# Caenorhabditis elegans gst-26 Glutathione S-Transferase

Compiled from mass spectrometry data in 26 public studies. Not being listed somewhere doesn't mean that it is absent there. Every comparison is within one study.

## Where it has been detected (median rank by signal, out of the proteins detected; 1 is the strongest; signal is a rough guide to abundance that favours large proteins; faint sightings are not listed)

- whole body — no. 520 of 3300 (6 studies, 310 to 1100)
- L4 larva — no. 430 of 1700 (1 study)
- young adult — no. 800 of 5200 (2 studies, 500 to 1100)
- larva — no. 720 of 3300 (1 study)
- whole organism — no. 810 of 4100 (6 studies, 310 to 1600)
- gonad — no. 800 of 2500 (1 study)
- adult worm — no. 780 of 2100 (1 study)
- dauer larva — no. 990 of 3100 (1 study)
- whole animal — no. 1200 of 4700 (4 studies, 900 to 1400)
- intestine — no. 1100 of 2100 (1 study)

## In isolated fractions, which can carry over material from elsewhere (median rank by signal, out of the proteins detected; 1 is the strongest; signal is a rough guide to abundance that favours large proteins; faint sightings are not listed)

- whole-animal lysate, insoluble fraction — no. 630 of 2700 (1 study)
- whole-animal lysate, soluble fraction — no. 1100 of 4000 (1 study)

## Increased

- whole daf-2(e1370) mutant Caenorhabditis elegans larvae; L3 larvae (exiting dauer) vs dauer larvae: 1.9× (n=3)

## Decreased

- single whole adult Caenorhabditis elegans worms; adult day 10 vs adult day 1: 4.7× (n=10)
- single whole adult Caenorhabditis elegans worms; adult day 5 vs adult day 1: 1.6× (n=11)
- single whole adult Caenorhabditis elegans worms; adult day 10 vs adult day 5: 3.1× (n=10)
- whole L1 larvae of Caenorhabditis elegans (wild type N2); UV-B (60 mJ/cm2, 6 h) vs mock treatment: 1.8× (n=5)
- insoluble protein aggregates from Caenorhabditis elegans; day 6 vs day 0, wild type: 4.4× (n=3)
- whole Caenorhabditis elegans worms; ufd-3 mutant vs wild type: 1.5× (n=3)
- whole adult C. elegans worms; day 5 vs day 1 of adulthood, wild type: 2.1× (n=4)
- whole adult C. elegans worms; day 15 vs day 1 of adulthood, wild type: 3.5× (n=4)
- whole adult Caenorhabditis elegans worms fed E. coli HT115; ncl-1 RNAi vs control RNAi at adult day 2: 1.5× (n=5)
- whole adult Caenorhabditis elegans worms fed E. coli HT115; adult day 12 vs adult day 2, both control RNAi: 2.7× (n=5)
- whole 4-day-old adult Caenorhabditis elegans EG1285 unc-47p::GFP GABAergic reporter worms; 200 µg/mL silica nanoparticles vs water mock control: 2.4× (n=6)

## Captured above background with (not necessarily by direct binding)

- anti-GFP immunoprecipitates from Caenorhabditis elegans animals; ENDU-2::EGFP pull-down vs control pull-down: quantified only in ENDU-2 IP (n=2)